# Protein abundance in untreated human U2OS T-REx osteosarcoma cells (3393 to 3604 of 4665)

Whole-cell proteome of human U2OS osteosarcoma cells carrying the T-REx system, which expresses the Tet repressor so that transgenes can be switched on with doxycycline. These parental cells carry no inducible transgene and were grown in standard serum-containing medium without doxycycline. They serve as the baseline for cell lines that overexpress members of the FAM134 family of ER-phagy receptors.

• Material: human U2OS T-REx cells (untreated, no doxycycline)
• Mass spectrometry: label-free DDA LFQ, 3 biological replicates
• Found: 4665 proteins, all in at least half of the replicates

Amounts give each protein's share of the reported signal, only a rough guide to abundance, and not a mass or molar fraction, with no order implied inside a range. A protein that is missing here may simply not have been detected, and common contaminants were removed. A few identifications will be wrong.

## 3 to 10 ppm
{"Gene name": "ACTR5", "Name": "Actin-related protein 5"}
{"Gene name": "ADAM9", "Name": "Disintegrin and metalloproteinase domain-containing protein 9"}
{"Gene name": "AKAP9", "Name": "A-kinase anchor protein 9"}
{"Gene name": "ALG3", "Name": "Dol-P-Man:Man(5)GlcNAc(2)-PP-Dol alpha-1,3-mannosyltransferase"}
{"Gene name": "ALG5", "Name": "Dolichyl-phosphate beta-glucosyltransferase"}
{"Gene name": "ANO6", "Name": "Anoctamin-6"}
{"Gene name": "APBB1", "Name": "Amyloid beta precursor protein binding family B member 1"}
{"Gene name": "ARF3", "Name": "ADP-ribosylation factor 3"}
{"Gene name": "ARF5", "Name": "ADP-ribosylation factor 5"}
{"Gene name": "ARHGAP5", "Name": "Rho GTPase-activating protein 5"}
{"Gene name": "ARVCF", "Name": "Splicing regulator ARVCF"}
{"Gene name": "ASAH1", "Name": "Acid ceramidase"}
{"Gene name": "ASCC3", "Name": "Activating signal cointegrator 1 complex subunit 3"}
{"Gene name": "ASS1", "Name": "Argininosuccinate synthase"}
{"Gene name": "B4GALT1", "Name": "Beta-1,4-galactosyltransferase 1"}
{"Gene name": "BAG5", "Name": "BAG family molecular chaperone regulator 5"}
{"Gene name": "BBS9", "Name": "Protein PTHB1"}
{"Gene name": "BCAT2", "Name": "Branched-chain-amino-acid aminotransferase, mitochondrial"}
{"Gene name": "BDH1", "Name": "D-beta-hydroxybutyrate dehydrogenase, mitochondrial"}
{"Gene name": "BLOC1S2", "Name": "Biogenesis of lysosome-related organelles complex 1 subunit 2"}
{"Gene name": "C11orf98", "Name": "Uncharacterized protein C11orf98"}
{"Gene name": "C17orf75", "Name": "Protein Njmu-R1"}
{"Gene name": "CADM4", "Name": "Cell adhesion molecule 4"}
{"Gene name": "CANT1", "Name": "Soluble calcium-activated nucleotidase 1"}
{"Gene name": "CCNF", "Name": "Cyclin-F"}
{"Gene name": "CD46", "Name": "Membrane cofactor protein"}
{"Gene name": "CDC16", "Name": "Cell division cycle protein 16 homolog"}
{"Gene name": "CDC23", "Name": "Cell division cycle protein 23 homolog"}
{"Gene name": "CDC45", "Name": "Cell division control protein 45 homolog"}
{"Gene name": "CDKN2AIPNL", "Name": "CDKN2AIP N-terminal-like protein"}
{"Gene name": "CEP78", "Name": "Centrosomal protein of 78 kDa"}
{"Gene name": "CHID1", "Name": "Chitinase domain-containing protein 1"}
{"Gene name": "CHUK", "Name": "Inhibitor of nuclear factor kappa-B kinase subunit alpha"}
{"Gene name": "CLASRP", "Name": "CLK4-associating serine/arginine rich protein"}
{"Gene name": "CLIP2", "Name": "CAP-Gly domain-containing linker protein 2"}
{"Gene name": "COA3", "Name": "Cytochrome c oxidase assembly factor 3 homolog, mitochondrial"}
{"Gene name": "COMMD10", "Name": "COMM domain-containing protein 10"}
{"Gene name": "COMMD5", "Name": "COMM domain-containing protein 5"}
{"Gene name": "COX16", "Name": "Cytochrome c oxidase assembly protein COX16 homolog, mitochondrial"}
{"Gene name": "CPS1", "Name": "Carbamoyl-phosphate synthase [ammonia], mitochondrial"}
{"Gene name": "CSNK1D", "Name": "Casein kinase I isoform delta"}
{"Gene name": "CTR9", "Name": "RNA polymerase-associated protein CTR9 homolog"}
{"Gene name": "DAXX", "Name": "Death domain-associated protein 6"}
{"Gene name": "DCAF13", "Name": "DDB1- and CUL4-associated factor 13"}
{"Gene name": "DCP1A", "Name": "mRNA-decapping enzyme 1A"}
{"Gene name": "DDHD1", "Name": "Phospholipase DDHD1"}
{"Gene name": "DDX54", "Name": "ATP-dependent RNA helicase DDX54"}
{"Gene name": "DHRS11", "Name": "Dehydrogenase/reductase SDR family member 11"}
{"Gene name": "DLGAP4", "Name": "Disks large-associated protein 4"}
{"Gene name": "DNAJC21", "Name": "DnaJ homolog subfamily C member 21"}
{"Gene name": "DOCK5", "Name": "Dedicator of cytokinesis protein 5"}
{"Gene name": "DOHH", "Name": "Deoxyhypusine hydroxylase"}
{"Gene name": "DPP7", "Name": "Dipeptidyl peptidase 2"}
{"Gene name": "DTL", "Name": "Denticleless protein homolog"}
{"Gene name": "DYNLT3", "Name": "Dynein light chain Tctex-type 3"}
{"Gene name": "EHBP1", "Name": "EH domain-binding protein 1"}
{"Gene name": "EMC3", "Name": "ER membrane protein complex subunit 3"}
{"Gene name": "EP300", "Name": "Histone acetyltransferase p300"}
{"Gene name": "EPB41", "Name": "Protein 4.1"}
{"Gene name": "EXT2", "Name": "Exostosin-2"}
{"Gene name": "FGF1", "Name": "Fibroblast growth factor 1"}
{"Gene name": "FIBP", "Name": "Acidic fibroblast growth factor intracellular-binding protein"}
{"Gene name": "FTSJ1", "Name": "tRNA (cytidine(32)/guanosine(34)-2'-O)-methyltransferase"}
{"Gene name": "GATC", "Name": "Glutamyl-tRNA(Gln) amidotransferase subunit C, mitochondrial"}
{"Gene name": "GFM2", "Name": "Ribosome-releasing factor 2, mitochondrial"}
{"Gene name": "GGCX", "Name": "Vitamin K-dependent gamma-carboxylase"}
{"Gene name": "GID8", "Name": "Glucose-induced degradation protein 8 homolog"}
{"Gene name": "GSTM4/GSTM1", "Name": "Glutathione S-transferase Mu 4"}
{"Gene name": "GTF2H2C/GTF2H2", "Name": "General transcription factor IIH subunit 2-like protein"}
{"Gene name": "GUK1", "Name": "Guanylate kinase"}
{"Gene name": "GUSB", "Name": "Beta-glucuronidase"}
{"Gene name": "HDDC2", "Name": "5'-deoxynucleotidase HDDC2"}
{"Gene name": "HEATR1", "Name": "HEAT repeat-containing protein 1"}
{"Gene name": "HINT3", "Name": "Adenosine 5'-monophosphoramidase HINT3"}
{"Gene name": "HS2ST1", "Name": "Heparan sulfate 2-O-sulfotransferase 1"}
{"Gene name": "HSPG2", "Name": "Basement membrane-specific heparan sulfate proteoglycan core protein"}
{"Gene name": "ID1", "Name": "DNA-binding protein inhibitor ID-1"}
{"Gene name": "IGF2BP3", "Name": "Insulin-like growth factor 2 mRNA-binding protein 3"}
{"Gene name": "IKBKB", "Name": "Inhibitor of nuclear factor kappa-B kinase subunit beta"}
{"Gene name": "IWS1", "Name": "Protein IWS1 homolog"}
{"Gene name": "KATNB1", "Name": "Katanin p80 WD40 repeat-containing subunit B1"}
{"Gene name": "KDSR", "Name": "3-ketodihydrosphingosine reductase"}
{"Gene name": "KLHDC4", "Name": "Kelch domain-containing protein 4"}
{"Gene name": "LAS1L", "Name": "Ribosomal biogenesis protein LAS1L"}
{"Gene name": "LIMD1", "Name": "LIM domain-containing protein 1"}
{"Gene name": "LIMD2", "Name": "LIM domain-containing protein 2"}
{"Gene name": "LNPK", "Name": "Endoplasmic reticulum junction formation protein lunapark"}
{"Gene name": "LRWD1", "Name": "Leucine-rich repeat and WD repeat-containing protein 1"}
{"Gene name": "LYPLAL1", "Name": "Lysophospholipase-like protein 1"}
{"Gene name": "MAP3K9", "Name": "Mitogen-activated protein kinase kinase kinase 9"}
{"Gene name": "MAP4K2", "Name": "Mitogen-activated protein kinase kinase kinase kinase 2"}
{"Gene name": "MAPRE2", "Name": "Microtubule-associated protein RP/EB family member 2"}
{"Gene name": "MAX", "Name": "Protein max"}
{"Gene name": "MB21D2", "Name": "Nucleotidyltransferase MB21D2"}
{"Gene name": "MED17", "Name": "Mediator of RNA polymerase II transcription subunit 17"}
{"Gene name": "MED22", "Name": "Mediator of RNA polymerase II transcription subunit 22"}
{"Gene name": "MEF2D", "Name": "Myocyte-specific enhancer factor 2D"}
{"Gene name": "MFN1", "Name": "Mitofusin-1"}
{"Gene name": "MGLL", "Name": "Monoglyceride lipase"}
{"Gene name": "MIA2", "Name": "Melanoma inhibitory activity protein 2"}
{"Gene name": "MIOS", "Name": "GATOR2 complex protein MIOS"}
{"Gene name": "MLKL", "Name": "Mixed lineage kinase domain-like protein"}
{"Gene name": "MOCS3", "Name": "Adenylyltransferase and sulfurtransferase MOCS3"}
{"Gene name": "MPHOSPH10", "Name": "U3 small nucleolar ribonucleoprotein protein MPP10"}
{"Gene name": "MPI", "Name": "Mannose-6-phosphate isomerase"}
{"Gene name": "MPRIP", "Name": "Myosin phosphatase Rho-interacting protein"}
{"Gene name": "MRFAP1", "Name": "MORF4 family-associated protein 1"}
{"Gene name": "MRPL32", "Name": "Large ribosomal subunit protein bL32m"}
{"Gene name": "MRPL51", "Name": "Large ribosomal subunit protein mL51"}
{"Gene name": "MRPL9", "Name": "Large ribosomal subunit protein bL9m"}
{"Gene name": "MRPS12", "Name": "Small ribosomal subunit protein uS12m"}
{"Gene name": "NAB2", "Name": "NGFI-A-binding protein 2"}
{"Gene name": "NAGA", "Name": "Alpha-N-acetylgalactosaminidase"}
{"Gene name": "NDUFAF7", "Name": "Protein arginine methyltransferase NDUFAF7, mitochondrial"}
{"Gene name": "NDUFB9", "Name": "NADH dehydrogenase [ubiquinone] 1 beta subcomplex subunit 9"}
{"Gene name": "NDUFS7", "Name": "NADH dehydrogenase [ubiquinone] iron-sulfur protein 7, mitochondrial"}
{"Gene name": "NHEJ1", "Name": "Non-homologous end-joining factor 1"}
{"Gene name": "NIFK", "Name": "MKI67 FHA domain-interacting nucleolar phosphoprotein"}
{"Gene name": "NISCH", "Name": "Nischarin"}
{"Gene name": "NME6", "Name": "Nucleoside diphosphate kinase 6"}
{"Gene name": "NMT2", "Name": "Glycylpeptide N-tetradecanoyltransferase 2"}
{"Gene name": "NOP10", "Name": "H/ACA ribonucleoprotein complex subunit 3"}
{"Gene name": "NXN", "Name": "Nucleoredoxin"}
{"Gene name": "OPTN", "Name": "Optineurin"}
{"Gene name": "OTUD4", "Name": "OTU domain-containing protein 4"}
{"Gene name": "OTULINL", "Name": "Inactive ubiquitin thioesterase OTULINL"}
{"Gene name": "PDCL", "Name": "Phosducin-like protein"}
{"Gene name": "PML", "Name": "Protein PML"}
{"Gene name": "PNMA2", "Name": "Paraneoplastic antigen Ma2"}
{"Gene name": "POGLUT2", "Name": "Protein O-glucosyltransferase 2"}
{"Gene name": "POLR1D", "Name": "DNA-directed RNA polymerases I and III subunit RPAC2"}
{"Gene name": "POLR3E", "Name": "DNA-directed RNA polymerase III subunit RPC5"}
{"Gene name": "POLRMT", "Name": "DNA-directed RNA polymerase, mitochondrial"}
{"Gene name": "PPIP5K2", "Name": "Inositol hexakisphosphate and diphosphoinositol-pentakisphosphate kinase 2"}
{"Gene name": "PPP1R10", "Name": "Serine/threonine-protein phosphatase 1 regulatory subunit 10"}
{"Gene name": "PPP2R5C", "Name": "Serine/threonine-protein phosphatase 2A 56 kDa regulatory subunit gamma isoform"}
{"Gene name": "PRCC", "Name": "Proline-rich protein PRCC"}
{"Gene name": "PRKCI", "Name": "Protein kinase C iota type"}
{"Gene name": "PRPF39", "Name": "Pre-mRNA-processing factor 39"}
{"Gene name": "PRR11", "Name": "Proline-rich protein 11"}
{"Gene name": "PTGR3", "Name": "Prostaglandin reductase 3"}
{"Gene name": "PTPMT1", "Name": "Phosphatidylglycerophosphatase and protein-tyrosine phosphatase 1"}
{"Gene name": "QSER1", "Name": "Glutamine and serine-rich protein 1"}
{"Gene name": "RAB22A", "Name": "Ras-related protein Rab-22A"}
{"Gene name": "RABEPK", "Name": "Rab9 effector protein with kelch motifs"}
{"Gene name": "RABGGTA", "Name": "Geranylgeranyl transferase type-2 subunit alpha"}
{"Gene name": "RABIF", "Name": "Guanine nucleotide exchange factor MSS4"}
{"Gene name": "RAC2", "Name": "Ras-related C3 botulinum toxin substrate 2"}
{"Gene name": "RAD1", "Name": "Cell cycle checkpoint protein RAD1"}
{"Gene name": "RAF1", "Name": "RAF proto-oncogene serine/threonine-protein kinase"}
{"Gene name": "RALB", "Name": "Ras-related protein Ral-B"}
{"Gene name": "RANBP6", "Name": "Ran-binding protein 6"}
{"Gene name": "REEP4", "Name": "Receptor expression-enhancing protein 4"}
{"Gene name": "RIGI", "Name": "Antiviral innate immune response receptor RIG-I"}
{"Gene name": "RILPL1", "Name": "RILP-like protein 1"}
{"Gene name": "RIMKLB", "Name": "Beta-citrylglutamate synthase B"}
{"Gene name": "RING1", "Name": "E3 ubiquitin-protein ligase RING1"}
{"Gene name": "RTN4IP1", "Name": "NAD(P)H oxidoreductase RTN4IP1, mitochondrial"}
{"Gene name": "SASS6", "Name": "Spindle assembly abnormal protein 6 homolog"}
{"Gene name": "SCAF8", "Name": "SR-related and CTD-associated factor 8"}
{"Gene name": "SCD", "Name": "Stearoyl-CoA desaturase"}
{"Gene name": "SEC62", "Name": "Translocation protein SEC62"}
{"Gene name": "SELENOF", "Name": "Selenoprotein F"}
{"Gene name": "SLC4A7", "Name": "Sodium bicarbonate cotransporter 3"}
{"Gene name": "SLC7A1", "Name": "High affinity cationic amino acid transporter 1"}
{"Gene name": "SLFN5", "Name": "Schlafen family member 5"}
{"Gene name": "SMG5", "Name": "Nonsense-mediated mRNA decay factor SMG5"}
{"Gene name": "SMN1", "Name": "Survival motor neuron protein"}
{"Gene name": "SNTB2", "Name": "Beta-2-syntrophin"}
{"Gene name": "SNUPN", "Name": "Snurportin-1"}
{"Gene name": "SPG21", "Name": "Maspardin"}
{"Gene name": "STIM1", "Name": "Stromal interaction molecule 1"}
{"Gene name": "STK39", "Name": "STE20/SPS1-related proline-alanine-rich protein kinase"}
{"Gene name": "STRIP1", "Name": "Striatin-interacting protein 1"}
{"Gene name": "STX12", "Name": "Syntaxin-12"}
{"Gene name": "SYNJ2BP-COX16", "Name": "Cytochrome c oxidase assembly protein COX16 homolog, mitochondrial"}
{"Gene name": "TAF2", "Name": "Transcription initiation factor TFIID subunit 2"}
{"Gene name": "TCF12", "Name": "Transcription factor 12"}
{"Gene name": "TGFB1I1", "Name": "Transforming growth factor beta-1-induced transcript 1 protein"}
{"Gene name": "TGFB2", "Name": "Transforming growth factor beta-2 proprotein"}
{"Gene name": "THADA", "Name": "tRNA (32-2'-O)-methyltransferase regulator THADA"}
{"Gene name": "THG1L", "Name": "Probable tRNA(His) guanylyltransferase"}
{"Gene name": "TLE3", "Name": "Transducin-like enhancer protein 3"}
{"Gene name": "TLN2", "Name": "Talin-2"}
{"Gene name": "TMED1", "Name": "Transmembrane emp24 domain-containing protein 1"}
{"Gene name": "TMED2", "Name": "Transmembrane emp24 domain-containing protein 2"}
{"Gene name": "TMEM14C", "Name": "Transmembrane protein 14C"}
{"Gene name": "TMEM30A/TMEM30B", "Name": "Cell cycle control protein 50A"}
{"Gene name": "TMEM70", "Name": "Transmembrane protein 70, mitochondrial"}
{"Gene name": "TPMT", "Name": "Thiopurine S-methyltransferase"}
{"Gene name": "TRABD", "Name": "TraB domain-containing protein"}
{"Gene name": "TRMT1L", "Name": "tRNA (guanine(27)-N(2))-dimethyltransferase"}
{"Gene name": "TRMT61B", "Name": "tRNA (adenine(58)-N(1))-methyltransferase, mitochondrial"}
{"Gene name": "TSEN34", "Name": "tRNA-splicing endonuclease subunit Sen34"}
{"Gene name": "TTC38", "Name": "Tetratricopeptide repeat protein 38"}
{"Gene name": "TXLNG", "Name": "Gamma-taxilin"}
{"Gene name": "TXNDC15", "Name": "Thioredoxin domain-containing protein 15"}
{"Gene name": "TXNL4A", "Name": "Thioredoxin-like protein 4A"}
{"Gene name": "UBE2H", "Name": "Ubiquitin-conjugating enzyme E2 H"}
{"Gene name": "UBR1", "Name": "E3 ubiquitin-protein ligase UBR1"}
{"Gene name": "UBXN4", "Name": "UBX domain-containing protein 4"}
{"Gene name": "UEVLD", "Name": "Ubiquitin-conjugating enzyme E2 variant 3"}
{"Gene name": "UTP25", "Name": "U3 small nucleolar RNA-associated protein 25 homolog"}
{"Gene name": "VIPAS39", "Name": "Spermatogenesis-defective protein 39 homolog"}
{"Gene name": "WASHC3", "Name": "WASH complex subunit 3"}
{"Gene name": "WDR11", "Name": "WD repeat-containing protein 11"}
{"Gene name": "YIF1B", "Name": "Protein YIF1B"}
{"Gene name": "YTHDC2", "Name": "3'-5' RNA helicase YTHDC2"}
{"Gene name": "ZC3HC1", "Name": "Zinc finger C3HC-type protein 1"}
{"Gene name": "ZFP82", "Name": "Zinc finger protein 82 homolog"}
{"Gene name": "ZNF658/ZNF892", "Name": "Zinc finger protein 658"}
{"Gene name": "ZNHIT6", "Name": "Box C/D snoRNA protein 1"}